**Mus musculus Regulator of chromosome condensation (Rcc1) [Q8VE37] (entries 1 to 185 of 370)**

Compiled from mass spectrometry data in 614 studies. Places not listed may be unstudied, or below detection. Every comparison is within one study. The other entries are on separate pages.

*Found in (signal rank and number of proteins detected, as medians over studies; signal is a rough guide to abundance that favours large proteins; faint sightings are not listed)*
- splenic red pulp macrophages  #240 of 6400 (1 study)
- retinal progenitor cells  #310 of 4700 (1 study)
- J774A.1 cells  #360 of 5900 (1 study)
- liver-recruited macrophages  #330 of 4600 (1 study)
- primary myoblasts  #370 of 5000 (2 studies, 300 to 450)
- MEF cells  #400 of 5100 (1 study)
- bone marrow pro/pre-B cells  #380 of 4200 (1 study)
- Neuro-2a cells  #430 of 5200 (4 studies, 370 to 540)
- marginal zone B cells  #420 of 4900 (1 study)
- splenic marginal zone B cells  #420 of 4900 (1 study)
- naive CD8+ T cells  #450 of 4700 (2 studies, 340 to 560)
- spleen B cells  #500 of 5900 (2 studies, 420 to 580)
- Ba/F3 cells  #470 of 4900 (3 studies, 450 to 640)
- thymus  #600 of 7900 (2 studies, 420 to 780)
- rod photoreceptors  #220 of 1100 (1 study)
- muscle stem cells  #530 of 5900 (2 studies, 360 to 700)
- forebrain excitatory neurons  #470 of 4700 (1 study)
- dorsal root ganglion macrophages  #300 of 1900 (1 study)
- activated B cells  #640 of 7800 (2 studies, 510 to 760)
- spinal cord macrophages  #660 of 8400 (1 study)
- pancreatic epithelial cells  #550 of 5400 (1 study)
- hematopoietic stem cells  #530 of 4900 (2 studies, 430 to 620)
- Y1 cells  #450 of 3400 (1 study)
- Th17 cells  #530 of 4600 (2 studies, 370 to 690)
- CD8+ T cells  #630 of 6500 (15 studies, middle half 430 to 730)
- BMA3.1A7 cells  #600 of 5500 (1 study)
- lineage-negative bone marrow cells  #510 of 4000 (1 study)
- muscle satellite cells  #420 of 2700 (1 study)
- gastruloids  #600 of 5000 (1 study)
- spermatogonia  #670 of 5900 (2 studies, 500 to 840)
- inhibitory forebrain neurons  #540 of 3800 (1 study)
- γδT17 cells  #690 of 6100 (1 study)
- CD4+ T cells  #690 of 6100 (9 studies, middle half 560 to 890)
- kidney glomerulus  #830 of 8800 (1 study)
- microglia  #690 of 6000 (9 studies, middle half 270 to 1100)
- AML cells  #680 of 5600 (1 study)
- head  #700 of 5800 (1 study)
- pluripotent stem cells  #770 of 7000 (1 study)
- cytotoxic T cells  #740 of 6600 (5 studies, 520 to 860)
- spleen  #750 of 6600 (11 studies, middle half 640 to 1400)
- IMG microglial cells  #830 of 7700 (2 studies, 610 to 1000)
- T cells  #670 of 5100 (4 studies, 420 to 1100)
- hematopoietic progenitor cells  #770 of 6600 (1 study)
- splenic CD4+ T cells  #390 of 1700 (1 study)
- BV-2 cells  #740 of 6000 (5 studies, 680 to 1000)
- C2C12 cells  #750 of 6100 (2 studies, 690 to 810)
- intestinal organoids  #650 of 4600 (3 studies, 480 to 750)
- intestinal epithelial cells  #820 of 7300 (1 study)
- LM3 cells  #740 of 5800 (1 study)
- small intestine epithelium  #630 of 4200 (2 studies, 510 to 760)
- blood progenitor cells  #890 of 8300 (1 study)
- astrocytes  #810 of 6800 (2 studies, 560 to 1100)
- somites  #870 of 7500 (1 study)
- T-cell blasts  #650 of 4100 (1 study)
- lung fibroblasts  #860 of 7100 (1 study)
- neocortex  #740 of 5100 (1 study)
- E0771 cells  #800 of 6000 (1 study)
- anterior presomitic mesoderm  #900 of 7500 (1 study)
- neural progenitor cells  #720 of 4600 (2 studies, 300 to 1100)
- B cells  #820 of 6000 (3 studies, 480 to 1300)
- colon epithelial cells  #830 of 5800 (4 studies, 580 to 1100)
- pre-B cells  #610 of 3000 (2 studies, 500 to 720)
- bone marrow inflammatory monocytes  #910 of 6700 (1 study)
- blastocyst  #730 of 4300 (4 studies, 440 to 1000)
- embryonic stem cells  #800 of 5000 (25 studies, middle half 580 to 970)
- bone marrow monocytes  #720 of 4100 (1 study)
- RAW264.7 cells  #790 of 4900 (5 studies, 650 to 1300)
- iKras PDAC cells  #820 of 5100 (1 study)
- forearm bone  #920 of 6400 (1 study)
- LSK hematopoietic stem and progenitor cells  #450 of 1500 (1 study)
- CT26 cells  #540 of 2100 (1 study)
- leukemia stem cells  #920 of 6100 (2 studies, 610 to 1200)
- neuroblastoma tumor  #1100 of 8200 (2 studies)
- posterior presomitic mesoderm  #1100 of 7400 (1 study)
- mIMCD-3 cells  #880 of 5100 (2 studies, 670 to 1100)
- colon epithelium (Mus musculus with Citrobacter rodentium)  #1000 of 6300 (1 study)
- cultured microglia  #1100 of 7000 (1 study)
- MutuDC cells  #1000 of 6400 (1 study)
- pelvis  #990 of 6100 (1 study)
- blood myeloid cells  #1000 of 6000 (1 study)
- pancreatic cancer organoids  #920 of 5100 (1 study)
- ML-1 cells  #1100 of 7000 (1 study)
- cortical GFP-negative cells  #820 of 3900 (2 studies, 600 to 1000)
- mammary tumor cells  #690 of 2800 (2 studies, 680 to 700)
- N9 microglia  #1100 of 6300 (1 study)
- tenocytes  #1000 of 6200 (1 study)
- femur  #820 of 3700 (2 studies, 590 to 1000)
- NCU10K cells  #810 of 3600 (1 study)
- peritoneal exudate cells  #940 of 4700 (1 study)
- Hepa 1-6 cells  #1100 of 6100 (2 studies, 1000 to 1100)
- peritoneal macrophages  #1100 of 6800 (1 study)
- osteoclasts  #800 of 3400 (1 study)
- CGR8 cells  #1100 of 6000 (1 study)
- Pfa1 cells  #880 of 4100 (1 study)
- pancreatic cancer cells  #1200 of 7100 (1 study)
- neural stem cells  #830 of 3600 (4 studies, 720 to 2800)
- fetal liver HSPCs  #850 of 3800 (1 study)
- small cell lung cancer cells  #1100 of 5700 (1 study)
- blood basophils  #860 of 3700 (1 study)
- kidney medullary cells  #920 of 4200 (1 study)
- spermatocytes  #1200 of 7000 (1 study)
- fibroblasts  #1200 of 6400 (2 studies, 940 to 1400)
- calvaria  #990 of 4600 (1 study)
- neural retina  #1200 of 6200 (2 studies, 1000 to 1300)
- CLU177 cells  #950 of 4100 (1 study)
- NIH-3T3 cells  #1000 of 4900 (7 studies, 880 to 1800)
- brain endothelial cells  #990 of 4300 (5 studies, 770 to 1000)
- bone marrow  #1000 of 4400 (4 studies, 920 to 4100)
- LLC cells  #1100 of 5500 (1 study)
- Pfa1 embryonic fibroblasts  #680 of 1900 (1 study)
- immortalized bone marrow-derived macrophages  #1000 of 4400 (5 studies, 620 to 1500)
- hepatoma cells  #1500 of 8600 (1 study)
- paw skin  #1300 of 6900 (2 studies)
- cerebral microvessels  #760 of 2300 (1 study)
- cortical cultures  #830 of 2700 (2 studies, 270 to 1400)
- small intestine  #1200 of 6000 (2 studies, 860 to 1600)
- lung neutrophils  #1000 of 4000 (2 studies, 680 to 1400)
- MH22a cells  #1300 of 6300 (1 study)
- bone marrow-derived macrophages  #1200 of 5100 (11 studies, middle half 1000 to 1600)
- intestine  #1400 of 7600 (3 studies, 1400 to 2400)
- colon (Mus musculus with Citrobacter rodentium)  #1100 of 4700 (1 study)
- peritoneal mast cells  #1100 of 4700 (1 study)
- jejunum  #1200 of 5400 (3 studies, 990 to 3600)
- macrophages  #1200 of 5500 (2 studies, 870 to 1600)
- B16-F10 cells  #1400 of 7400 (1 study)
- ileum  #1300 of 6100 (1 study)
- preCFU-E bone marrow progenitors  #1100 of 4400 (1 study)
- embryonic cerebral cortex  #1300 of 6200 (2 studies, 1200 to 1500)
- cortical cultures (Mus musculus with Human alphaherpesvirus 1)  #1100 of 4100 (1 study)
- lymph node T cells  #1400 of 7000 (1 study)
- colon absorptive progenitor cells  #690 of 1600 (1 study)
- glomerular endothelial cells  #1100 of 4000 (1 study)
- Th2 cells  #1400 of 7200 (2 studies, 730 to 2200)
- immortalized macrophages  #1000 of 3400 (2 studies, 790 to 1200)
- bone marrow neutrophils  #1100 of 4000 (3 studies, 610 to 2200)
- RIL-175 cells  #750 of 1900 (1 study)
- 8-cell embryo  #1100 of 3900 (2 studies, 940 to 1200)
- embryo head  #1500 of 7400 (1 study)
- colon enterocytes  #680 of 1500 (1 study)
- cortical neurons (Mus musculus with West Nile virus)  #1200 of 4800 (1 study)
- cortical neurons  #1300 of 5800 (6 studies, 910 to 2800)
- kidney tubules  #1400 of 6100 (2 studies, 1300 to 1400)
- cardiac outflow tract  #1400 of 6200 (1 study)
- mast cells  #1400 of 6600 (1 study)
- Paneth cells  #1200 of 4600 (1 study)
- pericytes  #1300 of 5000 (1 study)
- Hoxb8-FL cells  #920 of 2600 (1 study)
- activated T cells  #860 of 2300 (1 study)
- activated splenocytes  #1300 of 5000 (1 study)
- liver endothelial cells  #1200 of 4100 (1 study)
- morula  #1000 of 3300 (3 studies, 720 to 1700)
- colon crypt stem cells  #730 of 1600 (1 study)
- large intestine  #1600 of 7300 (1 study)
- podocytes  #1400 of 5500 (2 studies, 1200 to 1500)
- ovary  #1500 of 6900 (2 studies, 1100 to 2000)
- embryonic fibroblasts  #1300 of 5000 (25 studies, middle half 940 to 1600)
- distal colon  #1500 of 6000 (1 study)
- bone marrow stromal cells  #540 of 800 (1 study)
- spinal cord stem cell cultures  #1300 of 4900 (1 study)
- natural killer cells  #1300 of 4600 (1 study)
- Paneth cells (Mus musculus with Salmonella enterica)  #1300 of 4600 (1 study)
- alveolar macrophages  #1200 of 4000 (1 study)
- spinal cord neural stem cells  #1400 of 5400 (1 study)
- lung tumor-derived cells  #840 of 1800 (1 study)
- preMegE bone marrow progenitors  #1300 of 4200 (1 study)
- gastric epithelial cells  #1300 of 4400 (1 study)
- mesangial cells  #1200 of 3500 (1 study)
- 3T3-L1 adipocytes  #1100 of 3000 (1 study)
- nucleus pulposus  #1300 of 4300 (1 study)
- oocytes and preimplantation embryos  #1000 of 2600 (1 study)
- Hoxb8 progenitor cells  #1400 of 4800 (1 study)
- GT1-7 cells  #1300 of 4200 (1 study)
- AML12 cells  #1300 of 4100 (3 studies, 860 to 1400)
- proximal colon  #1600 of 5900 (1 study)
- induced regulatory T cells  #1300 of 3800 (1 study)
- naive CD4+ T cells  #1200 of 3500 (4 studies, 500 to 3000)
- gonadal white adipocytes  #1800 of 7600 (1 study)
- glomeruli  #2100 of 9700 (1 study)
- hepatocytes  #1700 of 6600 (3 studies, 1400 to 4300)
- cerebellum  #1600 of 5700 (8 studies, middle half 1600 to 2100)
- B16 cells  #1600 of 5600 (1 study)
- bone marrow-derived dendritic cells  #1200 of 2900 (2 studies, 1000 to 1300)
- C2C12 myotubes  #1300 of 3800 (3 studies, 530 to 1600)
- retina  #1300 of 3800 (12 studies, middle half 1000 to 1500)
- bone marrow-derived dendritic cells (Mus musculus with Murine coronavirus)  #1100 of 2600 (1 study)